Title: Uncharacterized protein (A0A287EVK3), Hordeum vulgare

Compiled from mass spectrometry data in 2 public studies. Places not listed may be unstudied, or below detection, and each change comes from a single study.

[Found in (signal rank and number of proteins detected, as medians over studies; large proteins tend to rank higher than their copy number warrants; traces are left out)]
- shoot  rank 450 of 1800 (1 study)
- root  rank 1100 of 1900 (1 study)
- root tip  rank 2400 of 3900 (1 study)

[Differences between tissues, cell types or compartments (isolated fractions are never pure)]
- shoot vs root, untreated [Hordeum vulgare]: 4.3× higher (n=3)